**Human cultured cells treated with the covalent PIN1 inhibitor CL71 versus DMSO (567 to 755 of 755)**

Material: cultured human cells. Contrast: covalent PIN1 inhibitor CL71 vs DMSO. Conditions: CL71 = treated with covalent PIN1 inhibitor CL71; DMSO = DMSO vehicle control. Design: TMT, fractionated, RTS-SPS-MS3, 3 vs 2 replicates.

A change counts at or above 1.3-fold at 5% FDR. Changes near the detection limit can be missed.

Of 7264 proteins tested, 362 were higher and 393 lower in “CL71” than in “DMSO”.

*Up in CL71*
Gene	Protein id	Protein	Fold change	Consistent replicates	q
P4HTM	Q9NXG6	Transmembrane prolyl 4-hydroxylase	1.3×	3/3	0.0002
CEP97	Q8IW35	Centrosomal protein of 97 kDa	1.3×	3/3	6e-05
TRIM4	Q9C037	E3 ubiquitin-protein ligase TRIM4	1.3×	3/3	7e-05
EPPK1	P58107	Epiplakin	1.3×	3/3	7e-05
SPTY2D1	Q68D10	Protein SPT2 homolog	1.3×	3/3	7e-05
ST7	Q9NRC1	Suppressor of tumorigenicity 7 protein	1.3×	3/3	0.0003
STX5	Q13190	Syntaxin-5	1.3×	3/3	0.0001
PIK3C3	Q8NEB9	Phosphatidylinositol 3-kinase catalytic subunit type 3	1.3×	3/3	7e-05
HELZ2	Q9BYK8	3'-5' exoribonuclease HELZ2	1.3×	3/3	0.0001
VPS45	Q9NRW7	Vacuolar protein sorting-associated protein 45	1.3×	3/3	7e-05
TPM4	P67936	Tropomyosin alpha-4 chain	1.3×	3/3	0.0001
KLHL12	Q53G59	Kelch-like protein 12	1.3×	3/3	0.007
CBX5	P45973	Chromobox protein homolog 5	1.3×	3/3	6e-05
EMC7	Q9NPA0	Endoplasmic reticulum membrane protein complex subunit 7	1.3×	3/3	0.001
MANF	P55145	Mesencephalic astrocyte-derived neurotrophic factor	1.3×	3/3	0.0002
GHITM	Q9H3K2	Growth hormone-inducible transmembrane protein	1.3×	3/3	0.001
DAAM1	Q9Y4D1	Disheveled-associated activator of morphogenesis 1	1.3×	3/3	0.0003
ATP6V1E1	P36543	V-type proton ATPase subunit E 1	1.3×	3/3	9e-05
LRP8	Q14114	Low-density lipoprotein receptor-related protein 8	1.3×	3/3	0.0002
TAP2	Q03519	Antigen peptide transporter 2	1.3×	3/3	0.0001
FUNDC2	Q9BWH2	FUN14 domain-containing protein 2	1.3×	3/3	0.007
TMCO1	Q9UM00	Calcium load-activated calcium channel	1.3×	3/3	0.0003
KCTD12	Q96CX2	BTB/POZ domain-containing protein KCTD12	1.3×	3/3	0.001
PITHD1	Q9GZP4	PITH domain-containing protein 1	1.3×	3/3	8e-05
ZNF845	Q96IR2	Zinc finger protein 845	1.3×	3/3	0.0004
NCDN	Q9UBB6	Neurochondrin	1.3×	3/3	8e-05
FBXL20	Q96IG2	F-box/LRR-repeat protein 20	1.3×	3/3	0.006
NAT1	P18440	Arylamine N-acetyltransferase 1	1.3×	3/3	0.001
TBC1D7	Q9P0N9	TBC1 domain family member 7	1.3×	3/3	0.002
TCP11L1	Q9NUJ3	T-complex protein 11-like protein 1	1.3×	3/3	0.002
VWA5A	O00534	von Willebrand factor A domain-containing protein 5A	1.3×	3/3	0.002
ATP6V1C1	P21283	V-type proton ATPase subunit C 1	1.3×	3/3	9e-05
STXBP4	Q6ZWJ1	Syntaxin-binding protein 4	1.3×	3/3	9e-05
SHTN1	A0MZ66	Shootin-1	1.3×	3/3	8e-05
FUT1	P19526	Galactoside alpha-(1,2)-fucosyltransferase 1	1.3×	3/3	0.009
TNFAIP2	Q03169	Tumor necrosis factor alpha-induced protein 2	1.3×	3/3	0.0002
COQ10B	Q9H8M1	Coenzyme Q-binding protein COQ10 homolog B, mitochondrial	1.3×	3/3	0.001
SPINT2	O43291	Kunitz-type protease inhibitor 2	1.3×	3/3	9e-05
TTC9C	Q8N5M4	Tetratricopeptide repeat protein 9C	1.3×	3/3	8e-05
PIK3AP1	Q6ZUJ8	Phosphoinositide 3-kinase adapter protein 1	1.3×	3/3	0.0004
MSANTD2	Q6P1R3	Myb/SANT-like DNA-binding domain-containing protein 2	1.3×	3/3	0.0006
GOLGA5	Q8TBA6	Golgin subfamily A member 5	1.3×	3/3	9e-05
PEAK1	Q9H792	Inactive tyrosine-protein kinase PEAK1	1.3×	3/3	9e-05
C3orf38	Q5JPI3	Uncharacterized protein C3orf38	1.3×	3/3	0.0002
PLCL2	Q9UPR0	Inactive phospholipase C-like protein 2	1.3×	3/3	0.002
ORC1	Q13415	Origin recognition complex subunit 1	1.3×	3/3	0.001
PTRH2	Q9Y3E5	Peptidyl-tRNA hydrolase 2, mitochondrial	1.3×	3/3	9e-05
ASPH	Q12797	Aspartyl/asparaginyl beta-hydroxylase	1.3×	3/3	9e-05
PPM1D	O15297	Protein phosphatase 1D	1.3×	3/3	0.0004
TNPO1	Q92973	Transportin-1	1.3×	3/3	0.0001
SLC2A6	Q9UGQ3	Solute carrier family 2, facilitated glucose transporter member 6	1.3×	3/3	0.05
RRM2B	Q7LG56	Ribonucleoside-diphosphate reductase subunit M2 B	1.3×	3/3	0.0001
SYNJ1	O43426	Synaptojanin-1	1.3×	3/3	0.0001
C3	P01024	Complement C3	1.3×	3/3	0.001
CLCC1	Q96S66	Chloride channel CLIC-like protein 1	1.3×	3/3	0.0006
MON2	Q7Z3U7	Protein MON2 homolog	1.3×	3/3	0.0001
SMAD5	Q99717	Mothers against decapentaplegic homolog 5	1.3×	3/3	0.0006
CENPQ	Q7L2Z9	Centromere protein Q	1.3×	3/3	0.0006
NABP1	Q96AH0	SOSS complex subunit B2	1.3×	3/3	0.0009
EMC1	Q8N766	ER membrane protein complex subunit 1	1.3×	3/3	9e-05
UQCC4	Q4G0I0	Ubiquinol-cytochrome c reductase complex assembly factor 4	1.3×	3/3	0.001
HOMEZ	Q8IX15	Homeobox and leucine zipper protein Homez	1.3×	3/3	0.006
CBL	P22681	E3 ubiquitin-protein ligase CBL	1.3×	3/3	0.0001
NEO1	Q92859	Neogenin	1.3×	3/3	0.0004
CYTH3	O43739	Cytohesin-3	1.3×	3/3	0.001
SEC11A	P67812	Signal peptidase complex catalytic subunit SEC11A	1.3×	3/3	0.003
PRDX1	Q06830	Peroxiredoxin-1	1.3×	3/3	0.0001
RP2	O75695	Protein XRP2	1.3×	3/3	0.0002
RPAP2	Q8IXW5	Putative RNA polymerase II subunit B1 CTD phosphatase RPAP2	1.3×	3/3	0.0002
CEP112	Q8N8E3	Centrosomal protein of 112 kDa	1.3×	3/3	0.001
DNAJC25	Q9H1X3	DnaJ homolog subfamily C member 25	1.3×	3/3	0.0009
ACTR6	Q9GZN1	Actin-related protein 6	1.3×	3/3	0.0005
SERPINF1	P36955	Pigment epithelium-derived factor	1.3×	3/3	0.01
SLC20A2	Q08357	Sodium-dependent phosphate transporter 2	1.3×	3/3	0.0002
SLC33A1	O00400	Acetyl-coenzyme A transporter 1	1.3×	3/3	0.0006
PLEKHO2	Q8TD55	Pleckstrin homology domain-containing family O member 2	1.3×	3/3	0.0002
USPL1	Q5W0Q7	SUMO-specific isopeptidase USPL1	1.3×	3/3	0.008
MGAT1	P26572	Alpha-1,3-mannosyl-glycoprotein 2-beta-N-acetylglucosaminyltransferase	1.3×	3/3	0.0002
DDX27	Q96GQ7	Probable ATP-dependent RNA helicase DDX27	1.3×	3/3	0.0001

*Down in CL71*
Symbol	Accession	Protein	Fold change	Consistent replicates	q
SASS6	Q6UVJ0	Spindle assembly abnormal protein 6 homolog	1.4×	3/3	0.0002
RABEPK	Q7Z6M1	Rab9 effector protein with kelch motifs	1.4×	3/3	0.0002
SMARCA1	B7ZLQ5	Probable global transcription activator SNF2L1	1.4×	3/3	4e-05
STAT6	P42226	Signal transducer and activator of transcription 6	1.4×	3/3	8e-05
RAC3	P60763	Ras-related C3 botulinum toxin substrate 3	1.4×	3/3	0.002
FAM193A	A0A1B0GVL4	Protein FAM193A	1.4×	3/3	0.0006
CKB	P12277	Creatine kinase B-type	1.4×	3/3	4e-05
DNMT3B	Q9UBC3	DNA (cytosine-5)-methyltransferase 3B	1.4×	3/3	0.002
TCF7L2	Q9NQB0	Transcription factor 7-like 2	1.4×	3/3	7e-05
PRR12	Q9ULL5	Proline-rich protein 12	1.4×	3/3	8e-05
SHPRH	Q149N8	E3 ubiquitin-protein ligase SHPRH	1.4×	3/3	0.0008
SNRPB	P14678	Small nuclear ribonucleoprotein-associated proteins B and B'	1.4×	3/3	5e-05
TOM1L2	Q6ZVM7	TOM1-like protein 2	1.4×	3/3	0.0001
MBTD1	Q05BQ5	MBT domain-containing protein 1	1.4×	3/3	0.0002
DDAH2	O95865	Putative hydrolase DDAH2	1.4×	3/3	0.0009
UNK	Q9C0B0	RING finger protein unkempt homolog	1.4×	3/3	0.0001
CRABP2	P29373	Cellular retinoic acid-binding protein 2	1.4×	3/3	5e-05
GRB7	Q14451	Growth factor receptor-bound protein 7	1.4×	3/3	0.0009
KMT5A	Q9NQR1	N-lysine methyltransferase KMT5A	1.4×	3/3	0.002
HEATR6	Q6AI08	HEAT repeat-containing protein 6	1.4×	3/3	6e-05
IFRD2	Q12894	Interferon-related developmental regulator 2	1.4×	3/3	0.009
CAMK4	Q16566	Calcium/calmodulin-dependent protein kinase type IV	1.4×	3/3	0.0009
MRM1	Q6IN84	rRNA methyltransferase 1, mitochondrial	1.4×	3/3	6e-05
STK33	Q9BYT3	Serine/threonine-protein kinase 33	1.4×	3/3	0.004
CETN3	O15182	Centrin-3	1.3×	3/3	6e-05
GPBP1	Q86WP2	Vasculin	1.3×	3/3	0.0003
EXTL3	O43909	Exostosin-like 3	1.3×	3/3	0.0001
OPHN1	O60890	Oligophrenin-1	1.3×	3/3	0.006
TIMM22	Q9Y584	Mitochondrial import inner membrane translocase subunit Tim22	1.3×	3/3	0.0002
ESPL1	Q14674	Separin	1.3×	3/3	8e-05
DHX34	Q14147	Probable ATP-dependent RNA helicase DHX34	1.3×	3/3	0.001
FAM117A	Q9C073	Protein FAM117A	1.3×	3/3	0.002
TRMT2B	Q96GJ1	tRNA (uracil-5-)-methyltransferase homolog B	1.3×	3/3	0.0006
ARID3B	Q8IVW6	AT-rich interactive domain-containing protein 3B	1.3×	3/3	0.04
MAGEF1	Q9HAY2	Melanoma-associated antigen F1	1.3×	3/3	0.002
ANKRD13A	Q8IZ07	Ankyrin repeat domain-containing protein 13A	1.3×	3/3	0.0003
SEMA4C	Q9C0C4	Semaphorin-4C	1.3×	3/3	0.002
CABIN1	Q9Y6J0	Calcineurin-binding protein cabin-1	1.3×	3/3	0.006
FBRSL1	A0A3B3IRR3	Fibrosin-1-like protein	1.3×	3/3	0.002
GIGYF1	O75420	GRB10-interacting GYF protein 1	1.3×	3/3	0.0008
NR1D1	P20393	Nuclear receptor subfamily 1 group D member 1	1.3×	3/3	0.001
AP5B1	Q2VPB7	AP-5 complex subunit beta-1	1.3×	3/3	0.003
TJP3	O95049	Tight junction protein ZO-3	1.3×	3/3	0.0004
MCCC2	Q9HCC0	Methylcrotonoyl-CoA carboxylase beta chain, mitochondrial	1.3×	3/3	6e-05
PLCB4	Q15147	1-phosphatidylinositol 4,5-bisphosphate phosphodiesterase beta-4	1.3×	3/3	0.003
TMEM132A	Q24JP5	Transmembrane protein 132A	1.3×	3/3	0.0005
SNAPC4	Q5SXM2	snRNA-activating protein complex subunit 4	1.3×	3/3	9e-05
EHBP1	Q8NDI1	EH domain-binding protein 1	1.3×	3/3	8e-05
NCAPH	Q15003	Condensin complex subunit 2	1.3×	3/3	0.0004
STARD10	Q9Y365	START domain-containing protein 10	1.3×	3/3	0.004
YAP1	P46937	Transcriptional coactivator YAP1	1.3×	3/3	7e-05
ZNF462	Q96JM2	Zinc finger protein 462	1.3×	3/3	0.0002
MVP	Q14764	Major vault protein	1.3×	3/3	8e-05
RRM1	P23921	Ribonucleoside-diphosphate reductase large subunit	1.3×	3/3	8e-05
ACAP3	Q96P50	Arf-GAP with coiled-coil, ANK repeat and PH domain-containing protein 3	1.3×	3/3	0.009
HIRA	P54198	Protein HIRA	1.3×	3/3	9e-05
SHROOM3	Q8TF72	Protein Shroom3	1.3×	3/3	0.002
VPS13A	Q96RL7	Intermembrane lipid transfer protein VPS13A	1.3×	3/3	0.009
CORO1A	P31146	Coronin-1A	1.3×	3/3	0.0009
TCF12	Q99081	Transcription factor 12	1.3×	3/3	9e-05
VCAN	P13611	Versican core protein	1.3×	3/3	0.0005
CEP131	Q9UPN4	Centrosomal protein of 131 kDa	1.3×	3/3	7e-05
SH3PXD2A	Q5TCZ1	SH3 and PX domain-containing protein 2A	1.3×	3/3	0.001
PKP3	Q9Y446	Plakophilin-3	1.3×	3/3	9e-05
IRF2BP2	Q7Z5L9	Interferon regulatory factor 2-binding protein 2	1.3×	3/3	0.0002
POLRMT	O00411	DNA-directed RNA polymerase, mitochondrial	1.3×	3/3	6e-05
TRIM13	O60858	E3 ubiquitin-protein ligase TRIM13	1.3×	3/3	0.002
ZNF518A	Q6AHZ1	Zinc finger protein 518A	1.3×	3/3	0.0009
MRPS28	Q9Y2Q9	Small ribosomal subunit protein bS1m	1.3×	3/3	0.0001
SCO2	O43819	Protein SCO2 homolog, mitochondrial	1.3×	3/3	8e-05
TARBP2	Q15633	RISC-loading complex subunit TARBP2	1.3×	3/3	8e-05
L3MBTL3	Q96JM7	Lethal(3)malignant brain tumor-like protein 3	1.3×	3/3	0.0002
SECISBP2	Q96T21	Selenocysteine insertion sequence-binding protein 2	1.3×	3/3	8e-05
NAV1	Q8NEY1	Neuron navigator 1	1.3×	3/3	8e-05
ZMYND11	Q15326	Zinc finger MYND domain-containing protein 11	1.3×	3/3	0.0005
ELP6	Q0PNE2	Elongator complex protein 6	1.3×	3/3	0.01
IGF2BP3	O00425	Insulin-like growth factor 2 mRNA-binding protein 3	1.3×	3/3	7e-05
CD44	P16070	CD44 antigen	1.3×	3/3	9e-05
PCM1	Q15154	Pericentriolar material 1 protein	1.3×	3/3	8e-05
TCF25	Q9BQ70	Ribosome quality control complex subunit TCF25	1.3×	3/3	9e-05
PLCD3	Q8N3E9	1-phosphatidylinositol 4,5-bisphosphate phosphodiesterase delta-3	1.3×	3/3	0.0005
FCHSD2	O94868	F-BAR and double SH3 domains protein 2	1.3×	3/3	0.003
DAG1	Q14118	Dystroglycan 1	1.3×	3/3	0.001
HSD17B8	Q92506	(3R)-3-hydroxyacyl-CoA dehydrogenase	1.3×	3/3	0.001
FBXL6	Q8N531	F-box/LRR-repeat protein 6	1.3×	3/3	0.003
FAM20B	O75063	Glycosaminoglycan xylosylkinase	1.3×	3/3	0.001
SAMD12	Q8N8I0	Sterile alpha motif domain-containing protein 12	1.3×	3/3	0.01
HIVEP1	P15822	Zinc finger protein 40	1.3×	3/3	0.006
RLIM	Q9NVW2	E3 ubiquitin-protein ligase RLIM	1.3×	3/3	0.01
FLOT1	O75955	Flotillin-1	1.3×	3/3	0.0001
PRELID1	Q9Y255	PRELI domain-containing protein 1, mitochondrial	1.3×	3/3	0.01
DCAF1	Q9Y4B6	DDB1- and CUL4-associated factor 1	1.3×	3/3	0.0001
YJU2	Q9BW85	Splicing factor YJU2	1.3×	3/3	0.0005
SPRYD3	Q8NCJ5	SPRY domain-containing protein 3	1.3×	3/3	0.004
SORT1	Q99523	Sortilin	1.3×	3/3	0.002
MAT2A	P31153	S-adenosylmethionine synthase isoform type-2	1.3×	3/3	0.0001
NFIX	Q14938	Nuclear factor 1 X-type	1.3×	3/3	0.005
TNIK	Q9UKE5	TRAF2 and NCK-interacting protein kinase	1.3×	3/3	0.0008
AKAP12	Q02952	A-kinase anchor protein 12	1.3×	3/3	0.0001
SATB2	Q9UPW6	DNA-binding protein SATB2	1.3×	3/3	0.0005
TIMM10B	Q9Y5J6	Mitochondrial import inner membrane translocase subunit Tim10 B	1.3×	3/3	0.002
CDC42EP4	Q9H3Q1	Cdc42 effector protein 4	1.3×	3/3	0.0004
IFT43	Q96FT9	Intraflagellar transport protein 43 homolog	1.3×	3/3	0.001
ELP3	Q9H9T3	Elongator complex protein 3	1.3×	3/3	0.0001
GPT2	Q8TD30	Alanine aminotransferase 2	1.3×	3/3	0.0001
NLRP2	A0A0G2JPQ2	NACHT, LRR and PYD domains-containing protein 2	1.3×	3/3	0.0001
SLC39A10	Q9ULF5	Zinc transporter ZIP10	1.3×	3/3	0.0002
PTK7	Q13308	Inactive tyrosine-protein kinase 7	1.3×	3/3	0.0001
ANAPC16	Q96DE5	Anaphase-promoting complex subunit 16	1.3×	3/3	0.006
ERBB2	P04626	Receptor tyrosine-protein kinase erbB-2	1.3×	3/3	0.0005